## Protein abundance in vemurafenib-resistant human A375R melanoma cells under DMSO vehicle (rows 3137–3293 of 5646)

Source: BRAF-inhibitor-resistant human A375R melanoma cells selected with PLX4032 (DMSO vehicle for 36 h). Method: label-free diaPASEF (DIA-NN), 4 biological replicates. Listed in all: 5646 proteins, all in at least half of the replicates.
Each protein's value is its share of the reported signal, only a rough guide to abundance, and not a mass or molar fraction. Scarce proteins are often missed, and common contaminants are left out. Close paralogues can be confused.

| Rank | Gene name | Accession | Description | Share (ppm) | Seen in |
| --- | --- | --- | --- | --- | --- |
| 3137 | AKT2 | P31751 | RAC-beta serine/threonine-protein kinase | 45 | 4/4 |
| 3138 | EML2 | O95834 | Echinoderm microtubule-associated protein-like 2 | 45 | 4/4 |
| 3139 | MYO6 | Q9UM54 | Unconventional myosin-VI | 45 | 4/4 |
| 3140 | ANLN | Q9NQW6 | Anillin | 45 | 4/4 |
| 3141 | APOL2 | Q9BQE5 | Apolipoprotein L2 | 45 | 4/4 |
| 3142 | ATP6V1F | Q16864 | V-type proton ATPase subunit F | 45 | 4/4 |
| 3143 | SEL1L | Q9UBV2 | Protein sel-1 homolog 1 | 45 | 4/4 |
| 3144 | CHID1 | Q9BWS9 | Chitinase domain-containing protein 1 | 45 | 4/4 |
| 3145 | CAPN7 | Q9Y6W3 | Calpain-7 | 45 | 4/4 |
| 3146 | ASB9 | Q96DX5 | Ankyrin repeat and SOCS box protein 9 | 45 | 4/4 |
| 3147 | TRMT61A | Q96FX7 | tRNA (adenine(58)-N(1))-methyltransferase catalytic subunit TRMT61A | 45 | 4/4 |
| 3148 | DNAJC2 | Q99543 | DnaJ homolog subfamily C member 2 | 45 | 4/4 |
| 3149 | TFCP2 | Q12800 | Alpha-globin transcription factor CP2 | 45 | 4/4 |
| 3150 | ZBTB11 | O95625 | Zinc finger and BTB domain-containing protein 11 | 45 | 4/4 |
| 3151 | SUGP1 | Q8IWZ8 | SURP and G-patch domain-containing protein 1 | 44 | 4/4 |
| 3152 | CCDC59 | Q9P031 | Thyroid transcription factor 1-associated protein 26 | 44 | 4/4 |
| 3153 | PPIL3 | Q9H2H8 | Peptidyl-prolyl cis-trans isomerase-like 3 | 44 | 4/4 |
| 3154 | MINPP1 | Q9UNW1 | Multiple inositol polyphosphate phosphatase 1 | 44 | 4/4 |
| 3155 | KNOP1 | Q1ED39 | Lysine-rich nucleolar protein 1 | 44 | 4/4 |
| 3156 | LSM6 | P62312 | U6 snRNA-associated Sm-like protein LSm6 | 44 | 4/4 |
| 3157 | LANCL2 | Q9NS86 | LanC-like protein 2 | 44 | 4/4 |
| 3158 | RNASEH2C | Q8TDP1 | Ribonuclease H2 subunit C | 44 | 4/4 |
| 3159 | YLPM1 | P49750 | YLP motif-containing protein 1 | 44 | 4/4 |
| 3160 | ALG10/ALG10B | Q5BKT4 | Dol-P-Glc:Glc(2)Man(9)GlcNAc(2)-PP-Dol alpha-1,2-glucosyltransferase | 44 | 4/4 |
| 3161 | USP34 | Q70CQ2 | Ubiquitin carboxyl-terminal hydrolase 34 | 44 | 4/4 |
| 3162 | GBA1 | P04062 | Lysosomal acid glucosylceramidase | 44 | 4/4 |
| 3163 | TRIP10 | Q15642 | Cdc42-interacting protein 4 | 44 | 4/4 |
| 3164 | RAF1 | P04049 | RAF proto-oncogene serine/threonine-protein kinase | 44 | 3/4 |
| 3165 | RNF114 | Q9Y508 | E3 ubiquitin-protein ligase RNF114 | 44 | 4/4 |
| 3166 | RFX1 | P22670 | MHC class II regulatory factor RFX1 | 44 | 4/4 |
| 3167 | HOMER3 | Q9NSC5 | Homer protein homolog 3 | 44 | 4/4 |
| 3168 | CDC40 | O60508 | Pre-mRNA-processing factor 17 | 44 | 4/4 |
| 3169 | OTUD7B | Q6GQQ9 | OTU domain-containing protein 7B | 44 | 4/4 |
| 3170 | BABAM1 | Q9NWV8 | BRISC and BRCA1-A complex member 1 | 44 | 4/4 |
| 3171 | MFF | Q9GZY8 | Mitochondrial fission factor | 44 | 4/4 |
| 3172 | ARMC1 | Q9NVT9 | Armadillo repeat-containing protein 1 | 44 | 4/4 |
| 3173 | TRPV2 | Q9Y5S1 | Transient receptor potential cation channel subfamily V member 2 | 44 | 4/4 |
| 3174 | SLC33A1 | O00400 | Acetyl-coenzyme A transporter 1 | 44 | 4/4 |
| 3175 | CLASP1 | Q7Z460 | CLIP-associating protein 1 | 44 | 4/4 |
| 3176 | PPP1R18 | Q6NYC8 | Phostensin | 44 | 4/4 |
| 3177 | CLIP2 | Q9UDT6 | CAP-Gly domain-containing linker protein 2 | 44 | 4/4 |
| 3178 | DDX24 | Q9GZR7 | ATP-dependent RNA helicase DDX24 | 44 | 4/4 |
| 3179 | TMEM223 | A0PJW6 | Transmembrane protein 223 | 44 | 4/4 |
| 3180 | TST | Q16762 | Thiosulfate sulfurtransferase | 44 | 4/4 |
| 3181 | LPXN | O60711 | Leupaxin | 44 | 4/4 |
| 3182 | PPIC | P45877 | Peptidyl-prolyl cis-trans isomerase C | 44 | 4/4 |
| 3183 | TRAPPC4 | Q9Y296 | Trafficking protein particle complex subunit 4 | 44 | 4/4 |
| 3184 | RSF1 | Q96T23 | Remodeling and spacing factor 1 | 44 | 4/4 |
| 3185 | TSEN34 | Q9BSV6 | tRNA-splicing endonuclease subunit Sen34 | 44 | 4/4 |
| 3186 | TMX2 | Q9Y320 | Thioredoxin-related transmembrane protein 2 | 44 | 4/4 |
| 3187 | ASL | P04424 | Argininosuccinate lyase | 44 | 4/4 |
| 3188 | BIN3 | Q9NQY0 | Bridging integrator 3 | 44 | 4/4 |
| 3189 | APOBEC3G | Q9HC16 | DNA dC->dU-editing enzyme APOBEC-3G | 44 | 4/4 |
| 3190 | USP19 | A0A0A0MR08 | Ubiquitin carboxyl-terminal hydrolase 19 | 44 | 4/4 |
| 3191 | DCTD | P32321 | Deoxycytidylate deaminase | 44 | 4/4 |
| 3192 | PLPP2 | O43688 | Phospholipid phosphatase 2 | 44 | 4/4 |
| 3193 | SUN2 | Q9UH99 | SUN domain-containing protein 2 | 44 | 4/4 |
| 3194 | KIFBP | Q96EK5 | KIF-binding protein | 44 | 4/4 |
| 3195 | HACL1 | Q9UJ83 | 2-hydroxyacyl-CoA lyase 1 | 44 | 4/4 |
| 3196 | CHMP7 | Q8WUX9 | Charged multivesicular body protein 7 | 44 | 4/4 |
| 3197 | PRKD3 | O94806 | Serine/threonine-protein kinase D3 | 44 | 4/4 |
| 3198 | CUTC | Q9NTM9 | Copper homeostasis protein cutC homolog | 44 | 4/4 |
| 3199 | ARMCX3 | Q9UH62 | Armadillo repeat-containing X-linked protein 3 | 44 | 4/4 |
| 3200 | TSPAN14 | Q8NG11 | Tetraspanin-14 | 44 | 4/4 |
| 3201 | TXLNG | Q9NUQ3 | Gamma-taxilin | 44 | 4/4 |
| 3202 | NEMF | O60524 | Ribosome quality control complex subunit NEMF | 44 | 4/4 |
| 3203 | SPC24 | Q8NBT2 | Kinetochore protein Spc24 | 44 | 4/4 |
| 3204 | UBR5 | O95071 | E3 ubiquitin-protein ligase UBR5 | 44 | 4/4 |
| 3205 | PDXP | Q96GD0 | Chronophin | 44 | 4/4 |
| 3206 | ISOC2 | Q96AB3 | Isochorismatase domain-containing protein 2 | 44 | 4/4 |
| 3207 | MIS12 | Q9H081 | Protein MIS12 homolog | 43 | 4/4 |
| 3208 | SMARCA1 | P28370 | SWI/SNF-related matrix-associated actin-dependent regulator of chromatin subfamily A member 1 | 43 | 4/4 |
| 3209 | ARK2N | Q96B23 | Protein ARK2N | 43 | 4/4 |
| 3210 | TRAPPC11 | Q7Z392 | Trafficking protein particle complex subunit 11 | 43 | 4/4 |
| 3211 | HTRA2 | O43464 | Serine protease HTRA2, mitochondrial | 43 | 4/4 |
| 3212 | TMA16 | Q96EY4 | Translation machinery-associated protein 16 | 43 | 4/4 |
| 3213 | NAPG | Q99747 | Gamma-soluble NSF attachment protein | 43 | 4/4 |
| 3214 | ACO1 | P21399 | Cytoplasmic aconitate hydratase | 43 | 4/4 |
| 3215 | UBASH3B | Q8TF42 | Ubiquitin-associated and SH3 domain-containing protein B | 43 | 4/4 |
| 3216 | ADPGK | Q9BRR6 | ADP-dependent glucokinase | 43 | 4/4 |
| 3217 | TTC4 | O95801 | Tetratricopeptide repeat protein 4 | 43 | 4/4 |
| 3218 | PI4K2A | Q9BTU6 | Phosphatidylinositol 4-kinase type 2-alpha | 43 | 4/4 |
| 3219 | IFRD2 | Q12894 | Interferon-related developmental regulator 2 | 43 | 4/4 |
| 3220 | TRIP6 | Q15654 | Thyroid receptor-interacting protein 6 | 43 | 4/4 |
| 3221 | NT5C3A | Q9H0P0 | Cytosolic 5'-nucleotidase 3A | 43 | 4/4 |
| 3222 | TRIM33 | Q9UPN9 | E3 ubiquitin-protein ligase TRIM33 | 43 | 4/4 |
| 3223 | MELTF | P08582 | Melanotransferrin | 43 | 4/4 |
| 3224 | FITM2 | Q8N6M3 | Acyl-coenzyme A diphosphatase FITM2 | 43 | 4/4 |
| 3225 | TMEM192 | Q8IY95 | Transmembrane protein 192 | 43 | 4/4 |
| 3226 | PLTP | P55058 | Phospholipid transfer protein | 43 | 4/4 |
| 3227 | SLC1A1 | P43005 | Excitatory amino acid transporter 3 | 43 | 4/4 |
| 3228 | CHML | P26374 | Rab proteins geranylgeranyltransferase component A 2 | 43 | 4/4 |
| 3229 | PAPOLA | P51003 | Poly(A) polymerase alpha | 43 | 4/4 |
| 3230 | PTGES2 | Q9H7Z7 | Prostaglandin E synthase 2 | 43 | 4/4 |
| 3231 | GAA | P10253 | Lysosomal alpha-glucosidase | 43 | 4/4 |
| 3232 | ICAM1 | P05362 | Intercellular adhesion molecule 1 | 43 | 4/4 |
| 3233 | CHRAC1 | Q9NRG0 | Chromatin accessibility complex protein 1 | 43 | 4/4 |
| 3234 | ASCC1 | Q8N9N2 | Activating signal cointegrator 1 complex subunit 1 | 43 | 4/4 |
| 3235 | PTP4A1 | Q93096 | Protein tyrosine phosphatase type IVA 1 | 43 | 4/4 |
| 3236 | YIF1B | Q5BJH7 | Protein YIF1B | 43 | 4/4 |
| 3237 | NVL | O15381 | Nuclear valosin-containing protein-like | 43 | 4/4 |
| 3238 | LANCL1 | O43813 | Glutathione S-transferase LANCL1 | 43 | 4/4 |
| 3239 | GEMIN2 | O14893 | Gem-associated protein 2 | 43 | 4/4 |
| 3240 | TOLLIP | Q9H0E2 | Toll-interacting protein | 43 | 4/4 |
| 3241 | SNX17 | Q15036 | Sorting nexin-17 | 43 | 4/4 |
| 3242 | KIF16B | Q96L93 | Kinesin-like protein KIF16B | 43 | 3/4 |
| 3243 | GOLGA3 | Q08378 | Golgin subfamily A member 3 | 43 | 4/4 |
| 3244 | TLE1 | Q04724 | Transducin-like enhancer protein 1 | 43 | 4/4 |
| 3245 | PDLIM2 | Q96JY6 | PDZ and LIM domain protein 2 | 43 | 4/4 |
| 3246 | MED18 | Q9BUE0 | Mediator of RNA polymerase II transcription subunit 18 | 43 | 4/4 |
| 3247 | FAM91A1 | Q658Y4 | Protein FAM91A1 | 43 | 4/4 |
| 3248 | PLXNB2 | O15031 | Plexin-B2 | 43 | 4/4 |
| 3249 | SORBS2 | O94875 | Sorbin and SH3 domain-containing protein 2 | 43 | 4/4 |
| 3250 | CDC16 | Q13042 | Cell division cycle protein 16 homolog | 43 | 4/4 |
| 3251 | SUZ12 | Q15022 | Polycomb protein SUZ12 | 42 | 4/4 |
| 3252 | NSD2 | O96028 | Histone-lysine N-methyltransferase NSD2 | 42 | 4/4 |
| 3253 | MMS19 | Q96T76 | MMS19 nucleotide excision repair protein homolog | 42 | 4/4 |
| 3254 | GORASP2 | Q9H8Y8 | Golgi reassembly-stacking protein 2 | 42 | 4/4 |
| 3255 | COMMD9 | Q9P000 | COMM domain-containing protein 9 | 42 | 4/4 |
| 3256 | TRAPPC2L | Q9UL33 | Trafficking protein particle complex subunit 2-like protein | 42 | 4/4 |
| 3257 | BTAF1 | O14981 | TATA-binding protein-associated factor 172 | 42 | 4/4 |
| 3258 | DNAJC19 | Q96DA6 | Mitochondrial import inner membrane translocase subunit TIM14 | 42 | 4/4 |
| 3259 | VPS16 | Q9H269 | Vacuolar protein sorting-associated protein 16 homolog | 42 | 4/4 |
| 3260 | UPF3B | Q9BZI7 | Regulator of nonsense transcripts 3B | 42 | 4/4 |
| 3261 | CHAF1A | Q13111 | Chromatin assembly factor 1 subunit A | 42 | 4/4 |
| 3262 | WASF2 | Q9Y6W5 | Actin-binding protein WASF2 | 42 | 4/4 |
| 3263 | CDC42EP2 | O14613 | Cdc42 effector protein 2 | 42 | 4/4 |
| 3264 | PIN1 | Q13526 | Peptidyl-prolyl cis-trans isomerase NIMA-interacting 1 | 42 | 4/4 |
| 3265 | CCDC43 | Q96MW1 | Coiled-coil domain-containing protein 43 | 42 | 4/4 |
| 3266 | HLA-B | P01889 | HLA class I histocompatibility antigen, B alpha chain | 42 | 4/4 |
| 3267 | FANCI | Q9NVI1 | Fanconi anemia group I protein | 42 | 4/4 |
| 3268 | CXorf38 | Q8TB03 | Uncharacterized protein CXorf38 | 42 | 4/4 |
| 3269 | ITPRID2 | P28290 | Protein ITPRID2 | 42 | 4/4 |
| 3270 | POLR2J/POLR2J2/POLR2J3 | P52435 | DNA-directed RNA polymerase II subunit RPB11-a | 42 | 4/4 |
| 3271 | SNX8 | Q9Y5X2 | Sorting nexin-8 | 42 | 4/4 |
| 3272 | ATXN3 | P54252 | Ataxin-3 | 42 | 4/4 |
| 3273 | VPS72 | Q15906 | Vacuolar protein sorting-associated protein 72 homolog | 42 | 4/4 |
| 3274 | TADA3 | O75528 | Transcriptional adapter 3 | 42 | 4/4 |
| 3275 | ARL6IP4 | Q66PJ3 | ADP-ribosylation factor-like protein 6-interacting protein 4 | 42 | 4/4 |
| 3276 | VPS26B | Q4G0F5 | Vacuolar protein sorting-associated protein 26B | 42 | 4/4 |
| 3277 | UBE2G1 | P62253 | Ubiquitin-conjugating enzyme E2 G1 | 42 | 4/4 |
| 3278 | DHRS7 | Q9Y394 | Dehydrogenase/reductase SDR family member 7 | 42 | 4/4 |
| 3279 | VPS28 | Q9UK41 | Vacuolar protein sorting-associated protein 28 homolog | 42 | 4/4 |
| 3280 | HEBP1 | Q9NRV9 | Heme-binding protein 1 | 42 | 4/4 |
| 3281 | SEPTIN10 | Q9P0V9 | Septin-10 | 42 | 4/4 |
| 3282 | BRK1 | Q8WUW1 | Protein BRICK1 | 42 | 4/4 |
| 3283 | PSMG1 | O95456 | Proteasome assembly chaperone 1 | 42 | 4/4 |
| 3284 | ERAL1 | O75616 | GTPase Era, mitochondrial | 42 | 4/4 |
| 3285 | CWC22 | Q9HCG8 | Pre-mRNA-splicing factor CWC22 homolog | 42 | 4/4 |
| 3286 | LSM14B | Q9BX40 | Protein LSM14 homolog B | 42 | 4/4 |
| 3287 | KIDINS220 | Q9ULH0 | Kinase D-interacting substrate of 220 kDa | 42 | 4/4 |
| 3288 | STRN3 | Q13033 | Striatin-3 | 42 | 4/4 |
| 3289 | DDX55 | Q8NHQ9 | ATP-dependent RNA helicase DDX55 | 42 | 4/4 |
| 3290 | CWC25 | Q9NXE8 | Pre-mRNA-splicing factor CWC25 homolog | 42 | 4/4 |
| 3291 | PEX11B | O96011 | Peroxisomal membrane protein 11B | 42 | 4/4 |
| 3292 | CCS | O14618 | Copper chaperone for superoxide dismutase | 42 | 4/4 |
| 3293 | PTBP3 | O95758 | Polypyrimidine tract-binding protein 3 | 42 | 4/4 |